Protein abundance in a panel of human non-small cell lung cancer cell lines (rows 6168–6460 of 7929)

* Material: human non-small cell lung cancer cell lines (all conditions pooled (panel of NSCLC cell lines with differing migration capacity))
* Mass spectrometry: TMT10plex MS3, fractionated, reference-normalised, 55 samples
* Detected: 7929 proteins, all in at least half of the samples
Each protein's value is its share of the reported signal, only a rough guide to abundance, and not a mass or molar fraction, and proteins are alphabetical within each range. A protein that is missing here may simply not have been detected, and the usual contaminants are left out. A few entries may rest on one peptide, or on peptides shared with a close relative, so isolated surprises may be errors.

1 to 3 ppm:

| gene name | protein name |
| --- | --- |
| ABCC2 | ATP-binding cassette sub-family C member 2 |
| ABHD17B | Alpha/beta hydrolase domain-containing protein 17B |
| ABTB3 | Ankyrin repeat- and BTB/POZ domain-containing protein 3 |
| ACAD11 | Acyl-CoA dehydrogenase family member 11 |
| ACOT11 | Acyl-coenzyme A thioesterase 11 |
| ADAP1 | Arf-GAP with dual PH domain-containing protein 1 |
| ADSS1 | Adenylosuccinate synthetase isozyme 1 |
| AFF1 | AF4/FMR2 family member 1 |
| AFMID | Kynurenine formamidase |
| ANGEL2 | Protein angel homolog 2 |
| ANGPTL4 | Angiopoietin-related protein 4 |
| ANKRD13D | Ankyrin repeat domain-containing protein 13D |
| ANKRD27 | Ankyrin repeat domain-containing protein 27 |
| ANKRD44 | Serine/threonine-protein phosphatase 6 regulatory ankyrin repeat subunit B |
| ANKS6 | Ankyrin repeat and SAM domain-containing protein 6 |
| ANTXR1 | Anthrax toxin receptor 1 |
| ANXA13 | Annexin A13 |
| AP1S2 | AP-1 complex subunit sigma-2 |
| AP4E1 | AP-4 complex subunit epsilon-1 |
| AP4M1 | AP-4 complex subunit mu-1 |
| AP5M1 | AP-5 complex subunit mu-1 |
| AREG | Amphiregulin |
| ARHGEF28 | Rho guanine nucleotide exchange factor 28 |
| ARID3A | AT-rich interactive domain-containing protein 3A |
| ATF1 | Cyclic AMP-dependent transcription factor ATF-1 |
| ATP11A | Phospholipid-transporting ATPase IH |
| ATP6V0A2 | V-type proton ATPase 116 kDa subunit a 2 |
| ATP9A | Probable phospholipid-transporting ATPase IIA |
| ATXN1 | Ataxin-1 |
| B3GAT3 | Galactosylgalactosylxylosylprotein 3-beta-glucuronosyltransferase 3 |
| BAG1 | BAG family molecular chaperone regulator 1 |
| BCL9 | B-cell CLL/lymphoma 9 protein |
| BLOC1S2 | Biogenesis of lysosome-related organelles complex 1 subunit 2 |
| BMAL1 | Basic helix-loop-helix ARNT-like protein 1 |
| BSPRY | B box and SPRY domain-containing protein |
| C16orf87 | UPF0547 protein C16orf87 |
| C1RL | Complement C1r subcomponent-like protein |
| CA12 | Carbonic anhydrase 12 |
| CAMK1 | Calcium/calmodulin-dependent protein kinase type 1 |
| CAMKK1 | Calcium/calmodulin-dependent protein kinase kinase 1 |
| CASP9 | Caspase-9 |
| CBLB | E3 ubiquitin-protein ligase CBL-B |
| CCDC50 | Coiled-coil domain-containing protein 50 |
| CCDC85C | Coiled-coil domain-containing protein 85C |
| CCNA2 | Cyclin-A2 |
| CCND1 | G1/S-specific cyclin-D1 |
| CCNL2 | Cyclin-L2 |
| CCNY | Cyclin-Y |
| CD99 | CD99 antigen |
| CD99L2 | CD99 antigen-like protein 2 |
| CDH13 | Cadherin-13 |
| CDH17 | Cadherin-17 |
| CDH6 | Cadherin-6 |
| CDKN3 | Cyclin-dependent kinase inhibitor 3 |
| CEACAM5 | Cell adhesion molecule CEACAM5 |
| CENPT | Centromere protein T |
| CEP20 | Centrosomal protein 20 |
| CEP57 | Centrosomal protein of 57 kDa |
| CEPT1 | Choline/ethanolaminephosphotransferase 1 |
| CGAS | Cyclic GMP-AMP synthase |
| CHD7 | Chromodomain-helicase-DNA-binding protein 7 |
| CHURC1 | Protein Churchill |
| CLK3 | Dual specificity protein kinase CLK3 |
| CLUAP1 | Clusterin-associated protein 1 |
| CNIH4 | Protein cornichon homolog 4 |
| CNNM4 | Metal transporter CNNM4 |
| CNPY4 | Protein canopy homolog 4 |
| CNTNAP1 | Contactin-associated protein 1 |
| COL4A1 | Collagen alpha-1(IV) chain |
| CORO2B | Coronin-2B |
| CPNE7 | Copine-7 |
| CRBN | Protein cereblon |
| CREG1 | Protein CREG1 |
| CRIM1 | Cysteine-rich motor neuron 1 protein |
| CSPP1 | Centrosome and spindle pole-associated protein 1 |
| CT45A9 | Cancer/testis antigen family 45 member A9 |
| CUEDC1 | CUE domain-containing protein 1 |
| CUEDC2 | CUE domain-containing protein 2 |
| CXCL1 | Growth-regulated alpha protein |
| DENND4B | DENN domain-containing protein 4B |
| DGKD | Diacylglycerol kinase delta |
| DGUOK | Deoxyguanosine kinase, mitochondrial |
| DHCR24 | Delta(24)-sterol reductase |
| DHRS7B | Dehydrogenase/reductase SDR family member 7B |
| DIPK2A | Divergent protein kinase domain 2A |
| DNAAF2 | Protein kintoun |
| DNAJC1 | DnaJ homolog subfamily C member 1 |
| DNAJC6 | Auxilin |
| DNMT3A | DNA (cytosine-5)-methyltransferase 3A |
| DTL | Denticleless protein homolog |
| DTNA | Dystrobrevin alpha |
| DXO | Decapping and exoribonuclease protein |
| DYM | Dymeclin |
| DYNC2LI1 | Cytoplasmic dynein 2 light intermediate chain 1 |
| ECHDC3 | Enoyl-CoA hydratase domain-containing protein 3, mitochondrial |
| EIF4EBP2 | Eukaryotic translation initiation factor 4E-binding protein 2 |
| EME1 | Structure-specific endonuclease subunit EME1 |
| ERBB2 | Receptor tyrosine-protein kinase erbB-2 |
| ERRFI1 | ERBB receptor feedback inhibitor 1 |
| EVI5L | EVI5-like protein |
| F10 | Coagulation factor X |
| FAM110A | Protein FAM110A |
| FAM111B | Serine protease FAM111B |
| FAM3A | Protein FAM3A |
| FAS | Tumor necrosis factor receptor superfamily member 6 |
| FBN1 | Fibrillin-1 |
| FBXL8 | F-box/LRR-repeat protein 8 |
| FBXW11 | F-box/WD repeat-containing protein 11 |
| FEZ2 | Fasciculation and elongation protein zeta-2 |
| FHIP2B | FHF complex subunit HOOK-interacting protein 2B |
| FIG4 | Polyphosphoinositide phosphatase |
| FIGNL1 | Fidgetin-like protein 1 |
| FPGS | Folylpolyglutamate synthase, mitochondrial |
| FZR1 | Fizzy-related protein homolog |
| GAS2L1 | GAS2-like protein 1 |
| GLIPR2 | Golgi-associated plant pathogenesis-related protein 1 |
| GOLT1B | Vesicle transport protein GOT1B |
| GPRIN3 | G protein-regulated inducer of neurite outgrowth 3 |
| GRIA3 | Glutamate receptor 3 |
| GRK6 | G protein-coupled receptor kinase 6 |
| HELB | DNA helicase B |
| HJURP | Holliday junction recognition protein |
| HSPBAP1 | HSPB1-associated protein 1 |
| IDNK | Probable gluconokinase |
| IFRD2 | Interferon-related developmental regulator 2 |
| IFT52 | Intraflagellar transport protein 52 homolog |
| IL6ST | Interleukin-6 receptor subunit beta |
| ING3 | Inhibitor of growth protein 3 |
| ING4 | Inhibitor of growth protein 4 |
| ING5 | Inhibitor of growth protein 5 |
| IPO13 | Importin-13 |
| ITGA4 | Integrin alpha-4 |
| KANSL2 | KAT8 regulatory NSL complex subunit 2 |
| KCT2 | Keratinocyte-associated transmembrane protein 2 |
| KCTD21 | BTB/POZ domain-containing protein KCTD21 |
| KIAA0513 | Uncharacterized protein KIAA0513 |
| LCMT2 | tRNA wybutosine-synthesizing protein 4 |
| LDLRAP1 | Low density lipoprotein receptor adapter protein 1 |
| LEF1 | Lymphoid enhancer-binding factor 1 |
| LMAN2L | VIP36-like protein |
| LMF2 | Lipase maturation factor 2 |
| LOX | Protein-lysine 6-oxidase |
| LRCH4 | Leucine-rich repeat and calponin homology domain-containing protein 4 |
| LRG1 | Leucine-rich alpha-2-glycoprotein |
| LRP8 | Low-density lipoprotein receptor-related protein 8 |
| LRRC42 | Leucine-rich repeat-containing protein 42 |
| MAFG | Transcription factor MafG |
| MAL2 | Protein MAL2 |
| MBD1 | Methyl-CpG-binding domain protein 1 |
| MED13L | Mediator of RNA polymerase II transcription subunit 13-like |
| MED25 | Mediator of RNA polymerase II transcription subunit 25 |
| MEIS3 | Homeobox protein Meis3 |
| MGAT2 | Alpha-1,6-mannosyl-glycoprotein 2-beta-N-acetylglucosaminyltransferase |
| MIER2 | Mesoderm induction early response protein 2 |
| MMACHC | Cyanocobalamin reductase / alkylcobalamin dealkylase |
| MRGBP | MRG/MORF4L-binding protein |
| MSLN | Mesothelin |
| MTFP1 | Mitochondrial fission process protein 1 |
| MTNAP1 | Mitochondrial nucleoid-associated protein 1 |
| MUC4 | Mucin-4 |
| MXRA7 | Matrix-remodeling-associated protein 7 |
| MYADM | Myeloid-associated differentiation marker |
| MYH1 | Myosin-1 |
| MYO10 | Unconventional myosin-X |
| MYPN | Myopalladin |
| NAF1 | H/ACA ribonucleoprotein complex non-core subunit NAF1 |
| NARF | Nuclear prelamin A recognition factor |
| NAT14 | Probable N-acetyltransferase 14 |
| NAT9 | Alpha/beta-tubulin-N-acetyltransferase 9 |
| NDEL1 | Nuclear distribution protein nudE-like 1 |
| NDUFAF8 | NADH dehydrogenase [ubiquinone] 1 alpha subcomplex assembly factor 8 |
| NDUFS4 | NADH dehydrogenase [ubiquinone] iron-sulfur protein 4, mitochondrial |
| NEK6 | Serine/threonine-protein kinase Nek6 |
| NEO1 | Neogenin |
| NHS | Actin remodeling regulator NHS |
| NME6 | Nucleoside diphosphate kinase 6 |
| NTN4 | Netrin-4 |
| ORC4 | Origin recognition complex subunit 4 |
| PAAT | ATPase PAAT |
| PDE5A | cGMP-specific 3',5'-cyclic phosphodiesterase |
| PGGHG | Protein-glucosylgalactosylhydroxylysine glucosidase |
| PHLDA3 | Pleckstrin homology-like domain family A member 3 |
| PLCB1 | 1-phosphatidylinositol 4,5-bisphosphate phosphodiesterase beta-1 |
| PLEKHO2 | Pleckstrin homology domain-containing family O member 2 |
| PLIN4 | Perilipin-4 |
| PLXNB1 | Plexin-B1 |
| PNPLA2 | Patatin-like phospholipase domain-containing protein 2 |
| POLG | DNA polymerase subunit gamma-1 |
| POLI | DNA polymerase iota |
| PPDPF | Pancreatic progenitor cell differentiation and proliferation factor |
| PPIP5K1 | Inositol hexakisphosphate and diphosphoinositol-pentakisphosphate kinase 1 |
| PPP2CB | Serine/threonine-protein phosphatase 2A catalytic subunit beta isoform |
| PPP2R2D | Serine/threonine-protein phosphatase 2A 55 kDa regulatory subunit B delta isoform |
| PRELID3B | PRELI domain containing protein 3B |
| PRR11 | Proline-rich protein 11 |
| PSRC1 | Proline/serine-rich coiled-coil protein 1 |
| PTCD2 | Pentatricopeptide repeat-containing protein 2, mitochondrial |
| PTPRB | Receptor-type tyrosine-protein phosphatase beta |
| PUS10 | tRNA pseudouridine synthase Pus10 |
| PXK | PX domain-containing protein kinase-like protein |
| R3HCC1 | R3H and coiled-coil domain-containing protein 1 |
| R3HDM2 | R3H domain-containing protein 2 |
| RAB33B | Ras-related protein Rab-33B |
| RAD51AP1 | RAD51-associated protein 1 |
| RAD9A | Cell cycle checkpoint control protein RAD9A |
| RAP2B | Ras-related protein Rap-2b |
| REEP3 | Receptor expression-enhancing protein 3 |
| REM1 | GTP-binding protein REM 1 |
| RFT1 | Man(5)GlcNAc(2)-PP-dolichol translocation protein RFT1 |
| RFWD3 | E3 ubiquitin-protein ligase RFWD3 |
| RFXANK | DNA-binding protein RFXANK |
| RGS3 | Regulator of G-protein signaling 3 |
| RIMOC1 | RAB7A-interacting MON1-CCZ1 complex subunit 1 |
| RMI2 | RecQ-mediated genome instability protein 2 |
| RND3 | Rho-related GTP-binding protein RhoE |
| RNF34 | E3 ubiquitin-protein ligase RNF34 |
| ROMO1 | Reactive oxygen species modulator 1 |
| RPP21 | Ribonuclease P protein subunit p21 |
| RYBP | RING1 and YY1-binding protein |
| SAC3D1 | SAC3 domain-containing protein 1 |
| SACS | Sacsin |
| SAPCD2 | Suppressor APC domain-containing protein 2 |
| SDF2L1 | Stromal cell-derived factor 2-like protein 1 |
| SDHAF3 | Succinate dehydrogenase assembly factor 3, mitochondrial |
| SEC61G | Protein transport protein Sec61 subunit gamma |
| SECISBP2L | Selenocysteine insertion sequence-binding protein 2-like |
| SERGEF | Secretion-regulating guanine nucleotide exchange factor |
| SETD1B | Histone-lysine N-methyltransferase SETD1B |
| SFR1 | Swi5-dependent recombination DNA repair protein 1 homolog |
| SHROOM1 | Protein Shroom1 |
| SHROOM2 | Protein Shroom2 |
| SIRPB1 | Signal-regulatory protein beta-1 isoform 3 |
| SLC30A1 | Proton-coupled zinc antiporter SLC30A1 |
| SLC38A10 | Solute carrier family 38 member 10 |
| SLC39A14 | Metal cation symporter ZIP14 |
| SLC67A1 | Solute carrier family 67 member A1 |
| SMG6 | Telomerase-binding protein EST1A |
| SMYD4 | Protein-lysine N-methyltransferase SMYD4 |
| SNX16 | Sorting nexin-16 |
| SNX24 | Sorting nexin-24 |
| SOCS6 | Suppressor of cytokine signaling 6 |
| SP2 | Transcription factor Sp2 |
| SPINDOC | Spindlin interactor and repressor of chromatin-binding protein |
| SRCIN1 | SRC kinase signaling inhibitor 1 |
| STARD5 | StAR-related lipid transfer protein 5 |
| STK25 | Serine/threonine-protein kinase 25 |
| STN1 | CST complex subunit STN1 |
| SULF2 | Extracellular sulfatase Sulf-2 |
| SUPT7L | STAGA complex 65 subunit gamma |
| SYF2 | Pre-mRNA-splicing factor SYF2 |
| SYVN1 | E3 ubiquitin-protein ligase synoviolin |
| TAOK2 | Serine/threonine-protein kinase TAO2 |
| TATDN3 | Deoxyribonuclease TATDN3 |
| TCAF2 | TRPM8 channel-associated factor 2 |
| TCEANC2 | Transcription elongation factor A N-terminal and central domain-containing protein 2 |
| TDRP | Testis development-related protein |
| TEX2 | Testis-expressed protein 2 |
| TGFB1 | Transforming growth factor beta-1 proprotein |
| THAP11 | THAP domain-containing protein 11 |
| TICAM1 | TIR domain-containing adapter molecule 1 |
| TIMM21 | Mitochondrial import inner membrane translocase subunit Tim21 |
| TIPIN | TIMELESS-interacting protein |
| TMEM9 | Proton-transporting V-type ATPase complex assembly regulator TMEM9 |
| TOP3B | DNA topoisomerase 3-beta-1 |
| TOR1B | Torsin-1B |
| TOR2A | Torsin-2A |
| TRABD | TraB domain-containing protein |
| TRAF4 | TNF receptor-associated factor 4 |
| TRAF7 | E3 ubiquitin-protein ligase TRAF7 |
| TRPC4AP | Short transient receptor potential channel 4-associated protein |
| TSPAN6 | Tetraspanin-6 |
| TTC13 | Tetratricopeptide repeat protein 13 |
| TTC28 | Tetratricopeptide repeat protein 28 |
| TTC33 | Tetratricopeptide repeat protein 33 |
| TTF1 | Transcription termination factor 1 |
| TUSC3 | Dolichyl-diphosphooligosaccharide--protein glycosyltransferase subunit TUSC3 |
| TYK2 | Non-receptor tyrosine-protein kinase TYK2 |
| UBAC2 | Ubiquitin-associated domain-containing protein 2 |
| UGGT2 | UDP-glucose:glycoprotein glucosyltransferase 2 |
| USE1 | Vesicle transport protein USE1 |
| USP46 | Ubiquitin carboxyl-terminal hydrolase 46 |
| VASN | Vasorin |
| VPS13B | Intermembrane lipid transfer protein VPS13B |
| WWC1 | Protein KIBRA |
| XPR1 | Solute carrier family 53 member 1 |
| ZCCHC24 | Zinc finger CCHC domain-containing protein 24 |
| ZDHHC13 | Palmitoyltransferase ZDHHC13 |
| ZER1 | Protein zer-1 homolog |
| ZFP36L2 | mRNA decay activator protein ZFP36L2 |
| ZKSCAN1 | Zinc finger protein with KRAB and SCAN domains 1 |
| ZNF385A | Zinc finger protein 385A |
| ZSWIM8 | Zinc finger SWIM domain-containing protein 8 |
| ZSWIM9 | Uncharacterized protein ZSWIM9 |